## ABCB29 – ABC transporter B family member 29, chloroplastic, Arabidopsis thaliana

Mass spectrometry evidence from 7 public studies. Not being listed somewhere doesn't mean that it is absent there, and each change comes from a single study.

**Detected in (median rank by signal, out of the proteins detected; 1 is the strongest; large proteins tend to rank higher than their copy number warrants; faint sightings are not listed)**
seedling	#2500 of 4600 (3 studies, 2500 to 3100)
whole plant	#5100 of 7500 (2 studies, 3200 to 7000)

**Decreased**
pNHP1 line vs wild type [leaves of 28-day-old Arabidopsis thaliana plants]: 1.5x (n=3)
pNHP2 line vs wild type [leaves of 28-day-old Arabidopsis thaliana plants]: 1.9x (n=3)

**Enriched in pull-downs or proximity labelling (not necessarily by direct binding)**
TurboID-ROP6 pull-down vs TurboID-YFP alone, both mock-treated [streptavidin pull-downs from 7-day-old Arabidopsis thaliana seedlings expressing TurboID-Venus-ROP6 vs streptavidin pull-downs from 7-day-old Arabidopsis thaliana seedlings expressing TurboID-YFP]: quantified only in ROP6 mock (n=3)